## Chlorocebus sabaeus Solute carrier family 25 member 5 (SLC25A5)

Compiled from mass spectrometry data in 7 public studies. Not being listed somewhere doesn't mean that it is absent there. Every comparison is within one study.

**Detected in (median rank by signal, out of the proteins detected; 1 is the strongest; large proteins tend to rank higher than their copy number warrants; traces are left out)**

* COS-7 cells  no. 45 of 7900 (1 study)
* Vero E6 cells  no. 44 of 5100 (2 studies, 37 to 51)
* Vero E6 cells (Chlorocebus sabaeus with Severe acute respiratory syndrome coronavirus 2)  no. 100 of 2900 (6 studies, 37 to 320)